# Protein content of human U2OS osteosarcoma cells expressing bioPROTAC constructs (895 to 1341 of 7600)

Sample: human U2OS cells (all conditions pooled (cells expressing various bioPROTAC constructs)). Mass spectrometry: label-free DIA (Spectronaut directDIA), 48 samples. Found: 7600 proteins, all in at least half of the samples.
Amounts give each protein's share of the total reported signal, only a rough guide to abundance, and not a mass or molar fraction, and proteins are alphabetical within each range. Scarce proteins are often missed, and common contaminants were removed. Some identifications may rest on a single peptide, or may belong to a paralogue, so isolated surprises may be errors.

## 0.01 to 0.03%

| symbol | description |
| --- | --- |
| AASDHPPT | L-aminoadipate-semialdehyde dehydrogenase-phosphopantetheinyl transferase |
| AATF | Protein AATF |
| ACAA2 | 3-ketoacyl-CoA thiolase, mitochondrial |
| ACADM | Medium-chain specific acyl-CoA dehydrogenase, mitochondrial |
| ACAT2 | Acetyl-CoA acetyltransferase, cytosolic |
| ACIN1 | Apoptotic chromatin condensation inducer in the nucleus |
| ACO1 | Cytoplasmic aconitate hydratase |
| ACOT1 | Acyl-coenzyme A thioesterase 1 |
| ACSL3 | Fatty acid CoA ligase Acsl3 |
| ACTR2 | Actin-related protein 2 |
| ADAR | Double-stranded RNA-specific adenosine deaminase |
| ADK | Adenosine kinase |
| ADSS2 | Adenylosuccinate synthetase isozyme 2 |
| AHCYL1 | S-adenosylhomocysteine hydrolase-like protein 1 |
| AK4 | Adenylate kinase 4, mitochondrial |
| AKR1A1 | Aldo-keto reductase family 1 member A1 |
| ALDH1B1 | Aldehyde dehydrogenase X, mitochondrial |
| ALDH9A1 | 4-trimethylaminobutyraldehyde dehydrogenase |
| ALG6 | Dolichyl pyrophosphate Man9GlcNAc2 alpha-1,3-glucosyltransferase |
| ALYREF | THO complex subunit 4 |
| AMBRA1 | Activating molecule in BECN1-regulated autophagy protein 1 |
| ANLN | Anillin |
| ANP32E | Acidic leucine-rich nuclear phosphoprotein 32 family member E |
| ANXA11 | Annexin A11 |
| ANXA3 | Annexin A3 |
| AP1B1 | AP-1 complex subunit beta-1 |
| AP2A1 | AP-2 complex subunit alpha-1 |
| AP2B1 | AP-2 complex subunit beta |
| ARGLU1 | Arginine and glutamate-rich protein 1 |
| ARHGEF17 | Rho guanine nucleotide exchange factor 17 |
| ARL3 | ADP-ribosylation factor-like protein 3 |
| ARL8B | ADP-ribosylation factor-like protein 8B |
| ARPC1A | Actin-related protein 2/3 complex subunit 1A |
| ARPC3 | Actin-related protein 2/3 complex subunit 3 |
| ARPC5 | Actin-related protein 2/3 complex subunit 5 |
| ASPH | Aspartyl/asparaginyl beta-hydroxylase |
| ATL3 | Atlastin-3 |
| ATP1B3 | Sodium/potassium-transporting ATPase subunit beta-3 |
| ATP6V0D1 | V-type proton ATPase subunit d 1 |
| ATP6V1A | V-type proton ATPase catalytic subunit A |
| ATXN7L3B | Ataxin-7-like protein 3B |
| BAG3 | BAG family molecular chaperone regulator 3 |
| BCCIP | BRCA2 and CDKN1A-interacting protein |
| BLMH | Bleomycin hydrolase |
| BLVRA | Biliverdin reductase A |
| BLVRB | Flavin reductase (NADPH) |
| BOP1 | Ribosome biogenesis protein BOP1 |
| BUB3 | Mitotic checkpoint protein BUB3 |
| BUD31 | Protein BUD31 homolog |
| BYSL | Bystin |
| CAP2 | Adenylyl cyclase-associated protein 2 |
| CAPN1 | Calpain-1 catalytic subunit |
| CAPZA2 | F-actin-capping protein subunit alpha-2 |
| CARHSP1 | Calcium-regulated heat-stable protein 1 |
| CAST | Calpastatin |
| CBFB | Core-binding factor subunit beta |
| CCAR1 | Cell division cycle and apoptosis regulator protein 1 |
| CCDC86 | Coiled-coil domain-containing protein 86 |
| CCNB1 | G2/mitotic-specific cyclin-B1 |
| CD151 | CD151 antigen |
| CD2AP | CD2-associated protein |
| CD2BP2 | CD2 antigen cytoplasmic tail-binding protein 2 |
| CD58 | Lymphocyte function-associated antigen 3 |
| CD63 | CD63 antigen |
| CDC42 | Cell division control protein 42 homolog |
| CDC42BPB | Serine/threonine-protein kinase MRCK beta |
| CDC5L | Cell division cycle 5-like protein |
| CDK6 | Cyclin-dependent kinase 6 |
| CFL2 | Cofilin-2 |
| CGGBP1 | CGG triplet repeat-binding protein 1 |
| CHCHD3 | MICOS complex subunit MIC19 |
| CHD4 | Chromodomain-helicase-DNA-binding protein 4 |
| CHLSN | Protein cholesin |
| CHORDC1 | Cysteine and histidine-rich domain-containing protein 1 |
| CKAP5 | Cytoskeleton-associated protein 5 |
| CKB | Creatine kinase B-type |
| CKS1B | Cyclin-dependent kinases regulatory subunit 1 |
| CLGN | Calmegin |
| CLUH | Clustered mitochondria protein homolog |
| CMSS1 | Protein CMSS1 |
| CNP | 2',3'-cyclic-nucleotide 3'-phosphodiesterase |
| CNPY3 | Protein canopy homolog 3 |
| COPS2 | COP9 signalosome complex subunit 2 |
| COPS4 | COP9 signalosome complex subunit 4 |
| COPS6 | COP9 signalosome complex subunit 6 |
| CORO1B | Coronin-1B |
| CPOX | Oxygen-dependent coproporphyrinogen-III oxidase, mitochondrial |
| CPSF7 | Cleavage and polyadenylation specificity factor subunit 7 |
| CRIP2 | Cysteine-rich protein 2 |
| CRKL | Crk-like protein |
| CSRP2 | Cysteine and glycine-rich protein 2 |
| CSTF2T | Cleavage stimulation factor subunit 2 tau variant |
| CTSD | Cathepsin D |
| CUL4B | Cullin-4B |
| CYB5B | Cytochrome b5 type B |
| CZIB | CXXC motif containing zinc binding protein |
| DCTN1 | Dynactin subunit 1 |
| DCTN3 | Dynactin subunit 3 |
| DCUN1D5 | DCN1-like protein 5 |
| DDOST | Dolichyl-diphosphooligosaccharide--protein glycosyltransferase 48 kDa subunit |
| DDX42 | ATP-dependent RNA helicase DDX42 |
| DDX46 | Probable ATP-dependent RNA helicase DDX46 |
| DDX6 | Probable ATP-dependent RNA helicase DDX6 |
| DECR1 | 2,4-dienoyl-CoA reductase [(3E)-enoyl-CoA-producing], mitochondrial |
| DHX30 | ATP-dependent RNA helicase DHX30 |
| DIABLO | Diablo IAP-binding mitochondrial protein |
| DKC1 | H/ACA ribonucleoprotein complex subunit DKC1 |
| DLD | Dihydrolipoyl dehydrogenase, mitochondrial |
| DLGAP5 | Disks large-associated protein 5 |
| DNAJB4 | DnaJ homolog subfamily B member 4 |
| DNAJC9 | DnaJ homolog subfamily C member 9 |
| DR1 | Protein Dr1 |
| DRAP1 | Dr1-associated corepressor |
| DRG1 | Developmentally-regulated GTP-binding protein 1 |
| DSTN | Destrin |
| ECHS1 | Enoyl-CoA hydratase, mitochondrial |
| ECPAS | Proteasome adapter and scaffold protein ECM29 |
| EEF1A2 | Elongation factor 1-alpha 2 |
| EFHD2 | EF-hand domain-containing protein D2 |
| EHD1 | EH domain-containing protein 1 |
| EHD3 | EH domain-containing protein 3 |
| EIF1 | Eukaryotic translation initiation factor 1 |
| EIF2A | Eukaryotic translation initiation factor 2A |
| EIF2B3 | Translation initiation factor eIF2B subunit gamma |
| EIF2S2 | Eukaryotic translation initiation factor 2 subunit 2 |
| EIF4A3 | Eukaryotic initiation factor 4A-III |
| EIF4G3 | Eukaryotic translation initiation factor 4 gamma 3 |
| ENY2 | Transcription and mRNA export factor ENY2 |
| EPB41L2 | Band 4.1-like protein 2 |
| EPHA2 | Ephrin type-A receptor 2 |
| EPS15L1 | Epidermal growth factor receptor substrate 15-like 1 |
| ETHE1 | Persulfide dioxygenase ETHE1, mitochondrial |
| EXOSC6 | Exosome complex component MTR3 |
| FDPS | Farnesyl pyrophosphate synthase |
| FHL3 | Four and a half LIM domains protein 3 |
| FKBP2 | Peptidyl-prolyl cis-trans isomerase FKBP2 |
| FN1 | Fibronectin |
| FTO | Alpha-ketoglutarate-dependent dioxygenase FTO |
| FTSJ3 | pre-rRNA 2'-O-ribose RNA methyltransferase FTSJ3 |
| FUBP3 | Far upstream element-binding protein 3 |
| GBE1 | 1,4-alpha-glucan-branching enzyme |
| GEM | GTP-binding protein GEM |
| GFM1 | Elongation factor G, mitochondrial |
| GGCT | Gamma-glutamylcyclotransferase |
| GLOD4 | Glyoxalase domain-containing protein 4 |
| GLUD1 | Glutamate dehydrogenase 1, mitochondrial |
| GMPPB | Mannose-1-phosphate guanylyltransferase catalytic subunit beta |
| GNAI3 | Guanine nucleotide-binding protein G(i) subunit alpha-3 |
| GNAS | Guanine nucleotide-binding protein G(s) subunit alpha isoforms short |
| GNG12 | Guanine nucleotide-binding protein G(I)/G(S)/G(O) subunit gamma-12 |
| GNL1 | Guanine nucleotide-binding protein-like 1 |
| GNL3 | Guanine nucleotide-binding protein-like 3 |
| GOLGA2 | Golgin subfamily A member 2 |
| GPS1 | COP9 signalosome complex subunit 1 |
| GPX8 | Probable glutathione peroxidase 8 |
| GRHPR | Glyoxylate reductase/hydroxypyruvate reductase |
| GRPEL1 | GrpE protein homolog 1, mitochondrial |
| GRWD1 | Glutamate-rich WD repeat-containing protein 1 |
| GTPBP4 | GTP-binding protein 4 |
| H1-0 | Histone H1.0 |
| H1-10 | Histone H1.10 |
| HEBP2 | Heme-binding protein 2 |
| HGS | Hepatocyte growth factor-regulated tyrosine kinase substrate |
| HM13 | Signal peptide peptidase |
| HPRT1 | Hypoxanthine-guanine phosphoribosyltransferase |
| HRG | Histidine-rich glycoprotein |
| HSPB8 | Heat shock protein beta-8 |
| IARS2 | Isoleucine--tRNA ligase, mitochondrial |
| IGBP1 | Immunoglobulin-binding protein 1 |
| IGF2BP2 | Insulin-like growth factor 2 mRNA-binding protein 2 |
| IK | Protein Red |
| ILF2 | Interleukin enhancer-binding factor 2 |
| ILKAP | Integrin-linked kinase-associated serine/threonine phosphatase 2C |
| JPT2 | Jupiter microtubule associated homolog 2 |
| KIF11 | Kinesin-like protein KIF11 |
| KIF2A | Kinesin-like protein KIF2A |
| KIF4A | Chromosome-associated kinesin KIF4A |
| KIF5C | Kinesin heavy chain isoform 5C |
| KLC2 | Kinesin light chain 2 |
| KPNA3 | Importin subunit alpha-4 |
| KPNA6 | Importin subunit alpha-7 |
| LAMTOR1 | Ragulator complex protein LAMTOR1 |
| LAP3 | Cytosol aminopeptidase |
| LMCD1 | LIM and cysteine-rich domains protein 1 |
| LSM4 | U6 snRNA-associated Sm-like protein LSm4 |
| LSM7 | U6 snRNA-associated Sm-like protein LSm7 |
| LSM8 | U6 snRNA-associated Sm-like protein LSm8 |
| LTA4H | Leukotriene A-4 hydrolase |
| LYPLA1 | Acyl-protein thioesterase 1 |
| LYPLA2 | Acyl-protein thioesterase 2 |
| LZIC | Protein LZIC |
| M6PR | Cation-dependent mannose-6-phosphate receptor |
| MANF | Mesencephalic astrocyte-derived neurotrophic factor |
| MAOB | Amine oxidase [flavin-containing] B |
| MAP2K1 | Dual specificity mitogen-activated protein kinase kinase 1 |
| MCAM | Cell surface glycoprotein MUC18 |
| MCM2 | DNA replication licensing factor MCM2 |
| ME2 | NAD-dependent malic enzyme, mitochondrial |
| MEIS3P1 | Putative homeobox protein Meis3-like 1 |
| MEMO1 | Protein MEMO1 |
| METAP2 | Methionine aminopeptidase 2 |
| MRPS23 | Small ribosomal subunit protein mS23 |
| MYBBP1A | Myb-binding protein 1A |
| MYCBP | c-Myc-binding protein |
| MYO1B | Unconventional myosin-Ib |
| NAA15 | N-alpha-acetyltransferase 15, NatA auxiliary subunit |
| NAGK | N-acetyl-D-glucosamine kinase |
| NAPG | Gamma-soluble NSF attachment protein |
| NCSTN | Nicastrin |
| NDC80 | Kinetochore protein NDC80 homolog |
| NIBAN2 | Protein Niban 2 |
| NIFK | MKI67 FHA domain-interacting nucleolar phosphoprotein |
| NIPSNAP1 | Protein NipSnap homolog 1 |
| NOL10 | Nucleolar protein 10 |
| NOP16 | Nucleolar protein 16 |
| NSF | Vesicle-fusing ATPase |
| NUDCD1 | NudC domain-containing protein 1 |
| NUDT1 | Oxidized purine nucleoside triphosphate hydrolase |
| NUDT5 | ADP-sugar pyrophosphatase |
| NUP155 | Nuclear pore complex protein Nup155 |
| NUP98 | Nuclear pore complex protein Nup98-Nup96 |
| OCIAD1 | OCIA domain-containing protein 1 |
| OCIAD2 | OCIA domain-containing protein 2 |
| OTUB1 | Ubiquitin thioesterase OTUB1 |
| PAFAH1B2 | Platelet-activating factor acetylhydrolase IB subunit alpha2 |
| PCK2 | Phosphoenolpyruvate carboxykinase [GTP], mitochondrial |
| PCMT1 | Protein-L-isoaspartate(D-aspartate) O-methyltransferase |
| PCNP | PEST proteolytic signal-containing nuclear protein |
| PEPD | Xaa-Pro dipeptidase |
| PGAM5 | Serine/threonine-protein phosphatase PGAM5, mitochondrial |
| PIN4 | Peptidyl-prolyl cis-trans isomerase NIMA-interacting 4 |
| PLOD2 | Procollagen-lysine,2-oxoglutarate 5-dioxygenase 2 |
| PMPCA | Mitochondrial-processing peptidase subunit alpha |
| PNPT1 | Polyribonucleotide nucleotidyltransferase 1, mitochondrial |
| PPID | Peptidyl-prolyl cis-trans isomerase D |
| PPIL1 | Peptidyl-prolyl cis-trans isomerase-like 1 |
| PPP1R13L | RelA-associated inhibitor |
| PQBP1 | Polyglutamine-binding protein 1 |
| PRAF2 | PRA1 family protein 2 |
| PRDX4 | Peroxiredoxin-4 |
| PRKAA1 | 5'-AMP-activated protein kinase catalytic subunit alpha-1 |
| PRKAR1A | cAMP-dependent protein kinase type I-alpha regulatory subunit |
| PRMT1 | Protein arginine N-methyltransferase 1 |
| PRPF6 | Pre-mRNA-processing factor 6 |
| PSIP1 | PC4 and SFRS1-interacting protein |
| PSMA6 | Proteasome subunit alpha type-6 |
| PSMB7 | Proteasome subunit beta type-7 |
| PSMD6 | 26S proteasome non-ATPase regulatory subunit 6 |
| PSPC1 | Paraspeckle component 1 |
| PSPH | Phosphoserine phosphatase |
| PTK2 | Focal adhesion kinase 1 |
| PTPN11 | Tyrosine-protein phosphatase non-receptor type 11 |
| PTRHD1 | Putative peptidyl-tRNA hydrolase PTRHD1 |
| PWP2 | Periodic tryptophan protein 2 homolog |
| PYGL | Glycogen phosphorylase, liver form |
| RANBP2 | E3 SUMO-protein ligase RanBP2 |
| RANBP6 | Ran-binding protein 6 |
| RAP1B | Ras-related protein Rap-1b |
| RAP1GDS1 | Rap1 GTPase-GDP dissociation stimulator 1 |
| RBBP7 | Histone-binding protein RBBP7 |
| RBM10 | RNA-binding protein 10 |
| RBM25 | RNA-binding protein 25 |
| RBM39 | RNA-binding protein 39 |
| RGPD5 | RANBP2-like and GRIP domain-containing protein 5/6 |
| RNMT | mRNA cap guanine-N(7) methyltransferase |
| RPA1 | Replication protein A 70 kDa DNA-binding subunit |
| RPL14 | Large ribosomal subunit protein eL14 |
| RPL28 | Large ribosomal subunit protein eL28 |
| RPL30 | Large ribosomal subunit protein eL30 |
| RPS24 | Small ribosomal subunit protein eS24 |
| RPS29 | Small ribosomal subunit protein uS14 |
| RRM1 | Ribonucleoside-diphosphate reductase large subunit |
| RRM2 | Ribonucleoside-diphosphate reductase subunit M2 |
| RRP12 | RRP12-like protein |
| RRP9 | U3 small nucleolar RNA-interacting protein 2 |
| SAE1 | SUMO-activating enzyme subunit 1 |
| SBDS | Ribosome maturation protein SBDS |
| SCAMP4 | Secretory carrier-associated membrane protein 4 |
| SCARB2 | Lysosome membrane protein 2 |
| SCP2 | Sterol carrier protein 2 |
| SDHA | Succinate dehydrogenase [ubiquinone] flavoprotein subunit, mitochondrial |
| SDR9C7 | Short-chain dehydrogenase/reductase family 9C member 7 |
| SEC22B | Vesicle-trafficking protein SEC22b |
| SEC24C | Protein transport protein Sec24C |
| SEPTIN7 | Septin-7 |
| SESN2 | Sestrin-2 |
| SF1 | Splicing factor 1 |
| SF3B6 | Splicing factor 3B subunit 6 |
| SH3KBP1 | SH3 domain-containing kinase-binding protein 1 |
| SKIC8 | Superkiller complex protein 8 |
| SLC25A13 | Electrogenic aspartate/glutamate antiporter SLC25A13, mitochondrial |
| SLC25A5 | ADP/ATP translocase 2 |
| SMC1A | Structural maintenance of chromosomes protein 1A |
| SMCHD1 | Structural maintenance of chromosomes flexible hinge domain-containing protein 1 |
| SNRPA | U1 small nuclear ribonucleoprotein A |
| SNRPB/SNRPN | Small nuclear ribonucleoprotein-associated proteins B and B' |
| SNRPB2 | U2 small nuclear ribonucleoprotein B'' |
| SNX12 | Sorting nexin-12 |
| SNX2 | Sorting nexin-2 |
| SNX6 | Sorting nexin-6 |
| SON | Protein SON |
| SPCS3 | Signal peptidase complex subunit 3 |
| SPR | Sepiapterin reductase |
| SRRM1 | Serine/arginine repetitive matrix protein 1 |
| SRRM3 | Serine/arginine repetitive matrix protein 3 |
| SRRT | Serrate RNA effector molecule homolog |
| SRXN1 | Sulfiredoxin-1 |
| STT3A | Dolichyl-diphosphooligosaccharide--protein glycosyltransferase subunit STT3A |
| SUMO1 | Small ubiquitin-related modifier 1 |
| TATDN1 | Deoxyribonuclease TATDN1 |
| TCOF1 | Treacle protein |
| TFG | Protein TFG |
| TIGAR | Fructose-2,6-bisphosphatase TIGAR |
| TIMM44 | Mitochondrial import inner membrane translocase subunit TIM44 |
| TIMM50 | Mitochondrial import inner membrane translocase subunit TIM50 |
| TIPRL | TIP41-like protein |
| TMBIM6 | Bax inhibitor 1 |
| TNKS1BP1 | 182 kDa tankyrase-1-binding protein |
| TOMM70 | Mitochondrial import receptor subunit TOM70 |
| TOR1AIP1 | Torsin-1A-interacting protein 1 |
| TP53I3 | Quinone oxidoreductase PIG3 |
| TPP1 | Tripeptidyl-peptidase 1 |
| TRIM25 | E3 ubiquitin/ISG15 ligase TRIM25 |
| TTLL12 | Tubulin--tyrosine ligase-like protein 12 |
| TUBA1C | Tubulin alpha-1C chain |
| TUBA3C/TUBA3D | Tubulin alpha-3C chain |
| TUBG1 | Tubulin gamma-1 chain |
| TXNDC9 | Thioredoxin domain-containing protein 9 |
| TXNL1 | Thioredoxin-like protein 1 |
| U2SURP | U2 snRNP-associated SURP motif-containing protein |
| UAP1 | UDP-N-acetylhexosamine pyrophosphorylase |
| UBE2E2 | Ubiquitin-conjugating enzyme E2 E2 |
| UBE2K | Ubiquitin-conjugating enzyme E2 K |
| UBE2L3 | Ubiquitin-conjugating enzyme E2 L3 |
| UBE2M | NEDD8-conjugating enzyme Ubc12 |
| UBL4A | Ubiquitin-like protein 4A |
| UBQLN1 | Ubiquilin-1 |
| UBR4 | E3 ubiquitin-protein ligase UBR4 |
| UBTF | Nucleolar transcription factor 1 |
| UCHL3 | Ubiquitin carboxyl-terminal hydrolase isozyme L3 |
| UMPS | Uridine 5'-monophosphate synthase |
| UNC45A | Protein unc-45 homolog A |
| USO1 | General vesicular transport factor p115 |
| USP11 | Ubiquitin carboxyl-terminal hydrolase 11 |
| VASP | Vasodilator-stimulated phosphoprotein |
| VDAC3 | Non-selective voltage-gated ion channel VDAC3 |
| VPS35 | Vacuolar protein sorting-associated protein 35 |
| WASF2 | Actin-binding protein WASF2 |
| WDR12 | Ribosome biogenesis protein WDR12 |
| WDR18 | WD repeat-containing protein 18 |
| XPNPEP1 | Xaa-Pro aminopeptidase 1 |
| XPO5 | Exportin-5 |
| YLPM1 | YLP motif-containing protein 1 |
| YWHAG | 14-3-3 protein gamma |
| ZFR | Zinc finger RNA-binding protein |
| ZMPSTE24 | CAAX prenyl protease 1 homolog |
| ZRANB2 | Zinc finger Ran-binding domain-containing protein 2 |

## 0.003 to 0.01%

| gene | name |
| --- | --- |
| AAGAB | Alpha- and gamma-adaptin-binding protein p34 |
| ALDH16A1 | Aldehyde dehydrogenase family 16 member A1 |
| AMPH | Amphiphysin |
| AP1M1 | AP-1 complex subunit mu-1 |
| ARHGEF2 | Rho guanine nucleotide exchange factor 2 |
| ATL2 | Atlastin-2 |
| ATP5PB | ATP synthase peripheral stalk subunit b, mitochondrial |
| BAZ1B | Tyrosine-protein kinase BAZ1B |
| BCAS2 | Pre-mRNA-splicing factor SPF27 |
| BMS1 | Ribosome biogenesis protein BMS1 homolog |
| CBX1 | Chromobox protein homolog 1 |
| CCDC6 | Coiled-coil domain-containing protein 6 |
| CDK2 | Cyclin-dependent kinase 2 |
| CFDP1 | Craniofacial development protein 1 |
| CHERP | Calcium homeostasis endoplasmic reticulum protein |
| CIAO1 | Probable cytosolic iron-sulfur protein assembly protein CIAO1 |
| CIP2A | Protein CIP2A |
| CIRBP | Cold-inducible RNA-binding protein |
| COPZ1 | Coatomer subunit zeta-1 |
| CRTAP | Cartilage-associated protein |
| DFFA | DNA fragmentation factor subunit alpha |
| DHCR7 | 7-dehydrocholesterol reductase |
| DPP3 | Dipeptidyl peptidase 3 |
| ECE1 | Endothelin-converting enzyme 1 |
| EIF2B4 | Translation initiation factor eIF2B subunit delta |
| EIF3M | Eukaryotic translation initiation factor 3 subunit M |
| ELOC | Elongin-C |
| EML4 | Echinoderm microtubule-associated protein-like 4 |
| ENO2 | Gamma-enolase |
| ENSA | Alpha-endosulfine |
| FKBP9 | Peptidyl-prolyl cis-trans isomerase FKBP9 |
| GSPT1 | Eukaryotic peptide chain release factor GTP-binding subunit ERF3A |
| IKBIP | Inhibitor of nuclear factor kappa-B kinase-interacting protein |
| IVL | Involucrin |
| LARP4 | La-related protein 4 |
| LAS1L | Ribosomal biogenesis protein LAS1L |
| LUC7L2 | Putative RNA-binding protein Luc7-like 2 |
| MAGEB2 | Melanoma-associated antigen B2 |
| METAP1 | Methionine aminopeptidase 1 |
| MRPL38 | Large ribosomal subunit protein mL38 |
| MRPL58 | Large ribosomal subunit protein mL62 |
| NCAPG | Condensin complex subunit 3 |
| NCBP1 | Nuclear cap-binding protein subunit 1 |
| NCLN | BOS complex subunit NCLN |
| NDUFA2 | NADH dehydrogenase [ubiquinone] 1 alpha subcomplex subunit 2 |
| NDUFA9 | NADH dehydrogenase [ubiquinone] 1 alpha subcomplex subunit 9, mitochondrial |
| NDUFB10 | NADH dehydrogenase [ubiquinone] 1 beta subcomplex subunit 10 |
| NECAP1 | Adaptin ear-binding coat-associated protein 1 |
| NHP2 | H/ACA ribonucleoprotein complex subunit 2 |
| NNT | NAD(P) transhydrogenase, mitochondrial |
| NOLC1 | Nucleolar and coiled-body phosphoprotein 1 |
| NPLOC4 | Nuclear protein localization protein 4 homolog |
| NUCB2 | Nucleobindin-2 |
| PCBP3 | Poly(rC)-binding protein 3 |
| PDCD5 | Programmed cell death protein 5 |
| PDS5A | Sister chromatid cohesion protein PDS5 homolog A |
| PGLS | 6-phosphogluconolactonase |
| PGM1 | Phosphoglucomutase-1 |
| PHAX | Phosphorylated adapter RNA export protein |
| POLD1 | DNA polymerase delta catalytic subunit |
| PPP3R1 | Calcineurin subunit B type 1 |
| PRRC2C | Protein PRRC2C |
| RPS15 | Small ribosomal subunit protein uS19 |
| RTN1 | Reticulon-1 |
| SAAL1 | Protein SAAL1 |
| SEPHS1 | Selenide, water dikinase 1 |
| SEPTIN2 | Septin-2 |
| SH3BGRL | Adapter SH3BGRL |
| SH3GLB1 | Endophilin-B1 |
| SLC25A3 | Solute carrier family 25 member 3 |
| SMNDC1 | Survival of motor neuron-related-splicing factor 30 |
| SNRNP40 | U5 small nuclear ribonucleoprotein 40 kDa protein |
| SNRPD3 | Small nuclear ribonucleoprotein Sm D3 |
| SPAG9 | C-Jun-amino-terminal kinase-interacting protein 4 |
| SRC | Proto-oncogene tyrosine-protein kinase Src |
| STK24 | Serine/threonine-protein kinase 24 |
| STOML2 | Stomatin-like protein 2, mitochondrial |
| SUCLG2 | Succinate--CoA ligase [GDP-forming] subunit beta, mitochondrial |
| SURF6 | Surfeit locus protein 6 |
| TIA1 | Cytotoxic granule associated RNA binding protein TIA1 |
| TJP1 | Tight junction protein 1 |
| TMED5 | Transmembrane emp24 domain-containing protein 5 |
| TMPO | Lamina-associated polypeptide 2, isoforms beta/gamma |
| TSPAN3 | Tetraspanin-3 |
| UBFD1 | Ubiquitin domain-containing protein UBFD1 |
| USP39 | Ubiquitin carboxyl-terminal hydrolase 39 |
| WDR36 | WD repeat-containing protein 36 |
| WDR77 | Methylosome protein WDR77 |
| YBX3 | Y-box-binding protein 3 |
| ZNF638 | Zinc finger protein 638 |